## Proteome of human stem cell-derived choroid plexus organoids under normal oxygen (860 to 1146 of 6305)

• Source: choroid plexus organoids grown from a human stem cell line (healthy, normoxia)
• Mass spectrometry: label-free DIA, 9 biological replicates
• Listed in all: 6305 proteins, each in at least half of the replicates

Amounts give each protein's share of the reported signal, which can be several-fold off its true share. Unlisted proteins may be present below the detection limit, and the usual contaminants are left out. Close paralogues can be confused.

rank	gene	protein_name	amount (%)	found_in
860	STMN2	Stathmin-2	0.016	9/9
861	C4A/C4B	Complement C4-A	0.016	9/9
862	TOP1	DNA topoisomerase 1	0.016	9/9
863	NSFL1C	NSFL1 cofactor p47	0.016	9/9
864	ALDOB	Fructose-bisphosphate aldolase B	0.016	9/9
865	PPP5C	Serine/threonine-protein phosphatase 5	0.016	9/9
866	MAT2B	Methionine adenosyltransferase 2 subunit beta	0.016	9/9
867	GMPPB	Mannose-1-phosphate guanylyltransferase catalytic subunit beta	0.016	9/9
868	UBTF	Nucleolar transcription factor 1	0.016	9/9
869	TXNRD1	Thioredoxin reductase 1, cytoplasmic	0.016	9/9
870	PSMB7	Proteasome subunit beta type-7	0.016	9/9
871	LHPP	Phospholysine phosphohistidine inorganic pyrophosphate phosphatase	0.016	9/9
872	IDH3A	Isocitrate dehydrogenase [NAD] subunit alpha, mitochondrial	0.016	9/9
873	AHCYL1	S-adenosylhomocysteine hydrolase-like protein 1	0.016	9/9
874	BCLAF1	Bcl-2-associated transcription factor 1	0.016	9/9
875	SERBP1	SERPINE1 mRNA-binding protein 1	0.016	9/9
876	PUF60	Poly(U)-binding-splicing factor PUF60	0.016	9/9
877	NSF	Vesicle-fusing ATPase	0.016	9/9
878	AIP	AH receptor-interacting protein	0.016	9/9
879	PPAT	Amidophosphoribosyltransferase	0.016	9/9
880	ILF2	Interleukin enhancer-binding factor 2	0.016	9/9
881	CAPZA2	F-actin-capping protein subunit alpha-2	0.016	9/9
882	RARS1	Arginine--tRNA ligase, cytoplasmic	0.016	9/9
883	PPP1CA	Serine/threonine-protein phosphatase PP1-alpha catalytic subunit	0.016	9/9
884	GALNS	N-acetylgalactosamine-6-sulfatase	0.016	9/9
885	SH3GL1	Endophilin-A2	0.016	9/9
886	AP2B1	AP-2 complex subunit beta	0.016	9/9
887	FARSA	Phenylalanine--tRNA ligase alpha subunit	0.016	9/9
888	NUDT21	Cleavage and polyadenylation specificity factor subunit 5	0.016	9/9
889	OGDHL	2-oxoglutarate dehydrogenase-like, mitochondrial	0.016	9/9
890	NT5C2	Cytosolic purine 5'-nucleotidase	0.016	9/9
891	THAP4	Peroxynitrite isomerase THAP4	0.016	9/9
892	DHRS11	Dehydrogenase/reductase SDR family member 11	0.016	9/9
893	DUT	Deoxyuridine 5'-triphosphate nucleotidohydrolase, mitochondrial	0.016	9/9
894	SNRPD2	Small nuclear ribonucleoprotein Sm D2	0.015	9/9
895	NQO2	Ribosyldihydronicotinamide dehydrogenase [quinone]	0.015	9/9
896	HIBCH	3-hydroxyisobutyryl-CoA hydrolase, mitochondrial	0.015	9/9
897	GCLC	Glutamate--cysteine ligase catalytic subunit	0.015	9/9
898	HSD17B4	Peroxisomal multifunctional enzyme type 2	0.015	9/9
899	CASP6	Caspase-6	0.015	9/9
900	VTA1	Vacuolar protein sorting-associated protein VTA1 homolog	0.015	9/9
901	DDOST	Dolichyl-diphosphooligosaccharide--protein glycosyltransferase 48 kDa subunit	0.015	9/9
902	NNMT	Nicotinamide N-methyltransferase	0.015	9/9
903	TFAM	Transcription factor A, mitochondrial	0.015	9/9
904	RUVBL1	RuvB-like 1	0.015	9/9
905	RPL26/RPL26L1	Large ribosomal subunit protein uL24	0.015	9/9
906	ILF3	Interleukin enhancer-binding factor 3	0.015	9/9
907	EIF3A	Eukaryotic translation initiation factor 3 subunit A	0.015	9/9
908	TCERG1	Transcription elongation regulator 1	0.015	9/9
909	ALYREF	THO complex subunit 4	0.015	9/9
910	NAGLU	Alpha-N-acetylglucosaminidase	0.015	9/9
911	AP2M1	AP-2 complex subunit mu	0.015	9/9
912	PSMD5	26S proteasome non-ATPase regulatory subunit 5	0.015	9/9
913	ACP1	Low molecular weight phosphotyrosine protein phosphatase	0.015	9/9
914	PRPF8	Pre-mRNA-processing-splicing factor 8	0.015	9/9
915	CTNNB1	Catenin beta-1	0.015	9/9
916	PRPF40A	Pre-mRNA-processing factor 40 homolog A	0.015	9/9
917	VIL1	Villin-1	0.015	9/9
918	WDR77	Methylosome protein WDR77	0.015	9/9
919	ELOC	Elongin-C	0.015	9/9
920	PCCB	Propionyl-CoA carboxylase beta chain, mitochondrial	0.015	9/9
921	DYNC1H1	Cytoplasmic dynein 1 heavy chain 1	0.015	9/9
922	TP53BP1	TP53-binding protein 1	0.015	9/9
923	ANP32E	Acidic leucine-rich nuclear phosphoprotein 32 family member E	0.015	9/9
924	SUMO1	Small ubiquitin-related modifier 1	0.015	9/9
925	TJP2	Tight junction protein 2	0.015	9/9
926	F13A1	Coagulation factor XIII A chain	0.015	9/9
927	ELAVL1	ELAV-like protein 1	0.015	9/9
928	CRAT	Carnitine O-acetyltransferase	0.015	9/9
929	IGF2BP2	Insulin-like growth factor 2 mRNA-binding protein 2	0.015	9/9
930	HP1BP3	Heterochromatin protein 1-binding protein 3	0.015	9/9
931	GART	Trifunctional purine biosynthetic protein adenosine-3	0.015	9/9
932	SDHB	Succinate dehydrogenase [ubiquinone] iron-sulfur subunit, mitochondrial	0.015	9/9
933	EIF4A3	Eukaryotic initiation factor 4A-III	0.015	9/9
934	ACAT2	Acetyl-CoA acetyltransferase, cytosolic	0.014	9/9
935	BCAM	Basal cell adhesion molecule	0.014	9/9
936	ITGA3	Integrin alpha-3	0.014	9/9
937	PTGR1	Prostaglandin reductase 1	0.014	9/9
938	SRSF11	Serine/arginine-rich splicing factor 11	0.014	9/9
939	S100A16	Protein S100-A16	0.014	9/9
940	DSP	Desmoplakin	0.014	9/9
941	RAB14	Ras-related protein Rab-14	0.014	9/9
942	ZYX	Zyxin	0.014	9/9
943	PRPSAP2	Phosphoribosyl pyrophosphate synthase-associated protein 2	0.014	9/9
944	FLT1	Vascular endothelial growth factor receptor 1	0.014	9/9
945	PDCD4	Programmed cell death protein 4	0.014	9/9
946	PLCB3	1-phosphatidylinositol 4,5-bisphosphate phosphodiesterase beta-3	0.014	9/9
947	SCARB2	Lysosome membrane protein 2	0.014	9/9
948	MAPK1	Mitogen-activated protein kinase 1	0.014	9/9
949	GGCT	Gamma-glutamylcyclotransferase	0.014	9/9
950	PCOLCE	Procollagen C-endopeptidase enhancer 1	0.014	9/9
951	RAP1B/RAP1A	Ras-related protein Rap-1b	0.014	9/9
952	NQO1	NAD(P)H dehydrogenase [quinone] 1	0.014	9/9
953	POLR2B	DNA-directed RNA polymerase II subunit RPB2	0.014	9/9
954	MOV10	Helicase MOV-10	0.014	9/9
955	PPP2CA	Serine/threonine-protein phosphatase 2A catalytic subunit alpha isoform	0.014	9/9
956	HMGCS1	Hydroxymethylglutaryl-CoA synthase, cytoplasmic	0.014	9/9
957	SUB1	Activated RNA polymerase II transcriptional coactivator p15	0.014	9/9
958	CAD	Multifunctional protein CAD	0.014	9/9
959	FILIP1L	Filamin A-interacting protein 1-like	0.014	9/9
960	SLC1A5	Neutral amino acid transporter B(0)	0.014	9/9
961	THOP1	Thimet oligopeptidase	0.014	9/9
962	IGF2BP3	Insulin-like growth factor 2 mRNA-binding protein 3	0.014	9/9
963	PSMD14	26S proteasome non-ATPase regulatory subunit 14	0.014	9/9
964	ATP5PD	ATP synthase peripheral stalk subunit d, mitochondrial	0.014	9/9
965	KCTD12	BTB/POZ domain-containing protein KCTD12	0.014	9/9
966	DDAH2	Putative hydrolase DDAH2	0.014	9/9
967	CSRP2	Cysteine and glycine-rich protein 2	0.014	9/9
968	MATN2	Matrilin-2	0.014	9/9
969	ME1	NADP-dependent malic enzyme	0.014	9/9
970	FBN1	Fibrillin-1	0.014	9/9
971	RPL17	Large ribosomal subunit protein uL22	0.014	9/9
972	MCTS1	Malignant T-cell-amplified sequence 1	0.014	9/9
973	TRIM25	E3 ubiquitin/ISG15 ligase TRIM25	0.014	9/9
974	ASL	Argininosuccinate lyase	0.014	9/9
975	SAE1	SUMO-activating enzyme subunit 1	0.014	9/9
976	CCDC6	Coiled-coil domain-containing protein 6	0.014	9/9
977	PRPH	Peripherin	0.014	9/9
978	TES	Testin	0.014	9/9
979	ADH4	All-trans-retinol dehydrogenase [NAD(+)] ADH4	0.014	5/9
980	CCS	Copper chaperone for superoxide dismutase	0.014	9/9
981	HDHD2	Haloacid dehalogenase-like hydrolase domain-containing protein 2	0.014	9/9
982	PLBD2	Putative phospholipase B-like 2	0.014	9/9
983	RPS27/RPS27L	Small ribosomal subunit protein eS27	0.014	9/9
984	KYAT3	Kynurenine--oxoglutarate transaminase 3	0.014	9/9
985	ACADS	Short-chain specific acyl-CoA dehydrogenase, mitochondrial	0.014	9/9
986	OGN	Mimecan	0.014	9/9
987	CARS1	Cysteine--tRNA ligase, cytoplasmic	0.013	9/9
988	LRPPRC	Leucine-rich PPR motif-containing protein, mitochondrial	0.013	9/9
989	PSMD13	26S proteasome non-ATPase regulatory subunit 13	0.013	9/9
990	SHROOM2	Protein Shroom2	0.013	9/9
991	PGM1	Phosphoglucomutase-1	0.013	9/9
992	RPE	Ribulose-phosphate 3-epimerase	0.013	9/9
993	CTBP1	C-terminal-binding protein 1	0.013	9/9
994	SRSF4	Serine/arginine-rich splicing factor 4	0.013	9/9
995	FASN	Fatty acid synthase	0.013	9/9
996	PMPCB	Mitochondrial-processing peptidase subunit beta	0.013	9/9
997	RHOC/RHOA	Rho-related GTP-binding protein RhoC	0.013	9/9
998	CAPNS1	Calpain small subunit 1	0.013	9/9
999	SEPTIN8	Septin-8	0.013	9/9
1000	ARF4	ADP-ribosylation factor 4	0.013	9/9
1001	FHL1	Four and a half LIM domains protein 1	0.013	9/9
1002	PITRM1	Presequence protease, mitochondrial	0.013	9/9
1003	PARP1	Poly [ADP-ribose] polymerase 1	0.013	9/9
1004	ATP5F1C	ATP synthase F(1) complex subunit gamma, mitochondrial	0.013	9/9
1005	PDPR	Pyruvate dehydrogenase phosphatase regulatory subunit, mitochondrial	0.013	9/9
1006	AIMP1	Aminoacyl tRNA synthase complex-interacting multifunctional protein 1	0.013	9/9
1007	LRRC59	Leucine-rich repeat-containing protein 59	0.013	9/9
1008	TBCA	Tubulin-specific chaperone A	0.013	9/9
1009	CASP3	Caspase-3	0.013	9/9
1010	DDX1	ATP-dependent RNA helicase DDX1	0.013	9/9
1011	UPF1	Regulator of nonsense transcripts 1	0.013	9/9
1012	GALK1	Galactokinase	0.013	9/9
1013	MARS1	Methionine--tRNA ligase, cytoplasmic	0.013	9/9
1014	NIF3L1	NIF3-like protein 1	0.013	9/9
1015	PLTP	Phospholipid transfer protein	0.013	9/9
1016	ACTR1A	Alpha-centractin	0.013	9/9
1017	CPSF6	Cleavage and polyadenylation specificity factor subunit 6	0.013	9/9
1018	ATP5MG	ATP synthase F(0) complex subunit g, mitochondrial	0.013	9/9
1019	SRSF9	Serine/arginine-rich splicing factor 9	0.013	9/9
1020	CDC37	Hsp90 co-chaperone Cdc37	0.013	9/9
1021	DBI	Acyl-CoA-binding protein	0.013	9/9
1022	CHGA	Chromogranin-A	0.013	9/9
1023	RBMX/RBMXL1	RNA-binding motif protein, X chromosome	0.013	9/9
1024	JUP	Junction plakoglobin	0.013	9/9
1025	PAPSS1	Bifunctional 3'-phosphoadenosine 5'-phosphosulfate synthase 1	0.013	9/9
1026	DNPH1	5-hydroxymethyl-dUMP N-hydrolase	0.013	9/9
1027	TARDBP	TAR DNA-binding protein 43	0.013	9/9
1028	HAPLN1	Hyaluronan and proteoglycan link protein 1	0.013	9/9
1029	COL6A3	Collagen alpha-3(VI) chain	0.013	9/9
1030	POLD1	DNA polymerase delta catalytic subunit	0.013	9/9
1031	DARS2	Aspartate--tRNA ligase, mitochondrial	0.013	9/9
1032	UROD	Uroporphyrinogen decarboxylase	0.013	9/9
1033	NOP56	Nucleolar protein 56	0.013	9/9
1034	GNB2	Guanine nucleotide-binding protein G(I)/G(S)/G(T) subunit beta-2	0.013	9/9
1035	IAH1	Isoamyl acetate-hydrolyzing esterase 1 homolog	0.013	9/9
1036	MACROH2A2	Core histone macro-H2A.2	0.013	9/9
1037	DCXR	L-xylulose reductase	0.013	9/9
1038	PYGM	Glycogen phosphorylase, muscle form	0.013	9/9
1039	SF3A3	Splicing factor 3A subunit 3	0.013	9/9
1040	PSMD3	26S proteasome non-ATPase regulatory subunit 3	0.013	9/9
1041	ECI2	Enoyl-CoA delta isomerase 2	0.013	9/9
1042	VDAC1	Non-selective voltage-gated ion channel VDAC1	0.013	9/9
1043	KTN1	Kinectin	0.013	9/9
1044	DNAJC8	DnaJ homolog subfamily C member 8	0.012	9/9
1045	GCHFR	GTP cyclohydrolase 1 feedback regulatory protein	0.012	9/9
1046	CPOX	Oxygen-dependent coproporphyrinogen-III oxidase, mitochondrial	0.012	9/9
1047	RTN4	Reticulon-4	0.012	9/9
1048	RHOA	Transforming protein RhoA	0.012	9/9
1049	ERC2/ERC1	ERC protein 2	0.012	9/9
1050	PTGIS	Prostacyclin synthase	0.012	9/9
1051	GLS	Glutaminase kidney isoform, mitochondrial	0.012	9/9
1052	ADRM1	Proteasomal ubiquitin receptor ADRM1	0.012	9/9
1053	MCCC2	Methylcrotonoyl-CoA carboxylase beta chain, mitochondrial	0.012	9/9
1054	GOLGA3	Golgin subfamily A member 3	0.012	9/9
1055	PCCA	Propionyl-CoA carboxylase alpha chain, mitochondrial	0.012	9/9
1056	PCYOX1	Prenylcysteine oxidase 1	0.012	9/9
1057	ALDH18A1	Delta-1-pyrroline-5-carboxylate synthase	0.012	9/9
1058	PNPT1	Polyribonucleotide nucleotidyltransferase 1, mitochondrial	0.012	9/9
1059	C10orf67	Uncharacterized protein C10orf67, mitochondrial	0.012	9/9
1060	EPPK1	Epiplakin	0.012	9/9
1061	KPNB1	Importin subunit beta-1	0.012	9/9
1062	OTC	Ornithine transcarbamylase, mitochondrial	0.012	9/9
1063	FRZB	Secreted frizzled-related protein 3	0.012	9/9
1064	PGP	Glycerol-3-phosphate phosphatase	0.012	9/9
1065	LCP1	Plastin-2	0.012	9/9
1066	PRPF19	Pre-mRNA-processing factor 19	0.012	9/9
1067	ATP6V1E1	V-type proton ATPase subunit E 1	0.012	9/9
1068	PAPSS2	Bifunctional 3'-phosphoadenosine 5'-phosphosulfate synthase 2	0.012	9/9
1069	STRAP	Serine-threonine kinase receptor-associated protein	0.012	9/9
1070	APP	Amyloid-beta precursor protein	0.012	9/9
1071	METAP1	Methionine aminopeptidase 1	0.012	9/9
1072	MELTF	Melanotransferrin	0.012	9/9
1073	FABP5	Fatty acid-binding protein 5	0.012	9/9
1074	PSMD10	26S proteasome non-ATPase regulatory subunit 10	0.012	9/9
1075	VDAC2	Non-selective voltage-gated ion channel VDAC2	0.012	9/9
1076	UBA3	NEDD8-activating enzyme E1 catalytic subunit	0.012	9/9
1077	GPD1	Glycerol-3-phosphate dehydrogenase [NAD(+)], cytoplasmic	0.012	9/9
1078	POFUT2	GDP-fucose protein O-fucosyltransferase 2	0.012	9/9
1079	MLEC	Malectin	0.012	9/9
1080	SMS	Spermine synthase	0.012	9/9
1081	RAB5C	Ras-related protein Rab-5C	0.012	9/9
1082	SHTN1	Shootin-1	0.012	9/9
1083	NUCB1	Nucleobindin-1	0.012	9/9
1084	AP2A2	AP-2 complex subunit alpha-2	0.012	9/9
1085	RAB1A	Ras-related protein Rab-1A	0.011	9/9
1086	RBM8A	RNA-binding protein 8A	0.011	9/9
1087	CNN3	Calponin-3	0.011	9/9
1088	CTH	Cystathionine gamma-lyase	0.011	9/9
1089	SRRT	Serrate RNA effector molecule homolog	0.011	9/9
1090	NUMA1	Nuclear mitotic apparatus protein 1	0.011	9/9
1091	COL12A1	Collagen alpha-1(XII) chain	0.011	9/9
1092	SULT2A1	Sulfotransferase 2A1	0.011	9/9
1093	YWHAH	14-3-3 protein eta	0.011	9/9
1094	RCN3	Reticulocalbin-3	0.011	9/9
1095	GAPDHS	Glyceraldehyde-3-phosphate dehydrogenase, testis-specific	0.011	9/9
1096	TPM1	Tropomyosin alpha-1 chain	0.011	9/9
1097	NOP2	28S rRNA (cytosine(4447)-C(5))-methyltransferase	0.011	9/9
1098	DDX3X	ATP-dependent RNA helicase DDX3X	0.011	9/9
1099	AGA	N(4)-(beta-N-acetylglucosaminyl)-L-asparaginase	0.011	9/9
1100	PSMD9	26S proteasome non-ATPase regulatory subunit 9	0.011	9/9
1101	SCP2	Sterol carrier protein 2	0.011	9/9
1102	SNX3	Sorting nexin-3	0.011	9/9
1103	NADK2	NAD kinase 2, mitochondrial	0.011	9/9
1104	CAT	Catalase	0.011	9/9
1105	ACADSB	Short/branched chain specific acyl-CoA dehydrogenase, mitochondrial	0.011	9/9
1106	MMAA	Methylmalonic aciduria type A protein, mitochondrial	0.011	9/9
1107	CCAR1	Cell division cycle and apoptosis regulator protein 1	0.011	9/9
1108	NAE1	NEDD8-activating enzyme E1 regulatory subunit	0.011	9/9
1109	NT5DC1	5'-nucleotidase domain-containing protein 1	0.011	9/9
1110	GSTM2	Glutathione S-transferase Mu 2	0.011	9/9
1111	SF3A1	Splicing factor 3A subunit 1	0.011	9/9
1112	DBN1	Drebrin	0.011	9/9
1113	AGMAT	Guanidino acid hydrolase, mitochondrial	0.011	9/9
1114	PITHD1	PITH domain-containing protein 1	0.011	9/9
1115	CKMT1A	Creatine kinase U-type, mitochondrial	0.011	9/9
1116	SIAE	Sialate O-acetylesterase	0.011	9/9
1117	CSNK2B	Casein kinase II subunit beta	0.011	9/9
1118	UBA6	Ubiquitin-like modifier-activating enzyme 6	0.011	9/9
1119	PTMS	Parathymosin	0.011	9/9
1120	PRKAR1A	cAMP-dependent protein kinase type I-alpha regulatory subunit	0.011	9/9
1121	SEC24C	Protein transport protein Sec24C	0.011	9/9
1122	EIF5B	Eukaryotic translation initiation factor 5B	0.011	9/9
1123	PHB1	Prohibitin 1	0.011	9/9
1124	GMPR2	GMP reductase 2	0.011	9/9
1125	SRSF10	Serine/arginine-rich splicing factor 10	0.011	9/9
1126	ARSB	Arylsulfatase B	0.011	9/9
1127	EIF4H	Eukaryotic translation initiation factor 4H	0.011	9/9
1128	PHPT1	14 kDa phosphohistidine phosphatase	0.011	9/9
1129	ACIN1	Apoptotic chromatin condensation inducer in the nucleus	0.011	9/9
1130	VASN	Vasorin	0.011	9/9
1131	RTCA	RNA 3'-terminal phosphate cyclase	0.011	9/9
1132	UBE2N	Ubiquitin-conjugating enzyme E2 N	0.011	9/9
1133	CCAR2	Cell cycle and apoptosis regulator protein 2	0.011	9/9
1134	EML2	Echinoderm microtubule-associated protein-like 2	0.011	9/9
1135	SSRP1	FACT complex subunit SSRP1	0.011	9/9
1136	ANXA8/ANXA8L1	Annexin A8	0.011	9/9
1137	FARP2	FERM, ARHGEF and pleckstrin domain-containing protein 2	0.011	9/9
1138	DERA	Deoxyribose-phosphate aldolase	0.011	9/9
1139	LUC7L2	Putative RNA-binding protein Luc7-like 2	0.011	9/9
1140	QTRT1	Queuine tRNA-ribosyltransferase catalytic subunit 1	0.011	9/9
1141	ATP1B1	Sodium/potassium-transporting ATPase subunit beta-1	0.011	9/9
1142	THYN1	Thymocyte nuclear protein 1	0.011	9/9
1143	GPX4	Phospholipid hydroperoxide glutathione peroxidase GPX4	0.011	9/9
1144	ADK	Adenosine kinase	0.011	9/9
1145	GLUL	Glutamine synthetase	0.011	9/9
1146	NDRG1	Protein NDRG1	0.011	9/9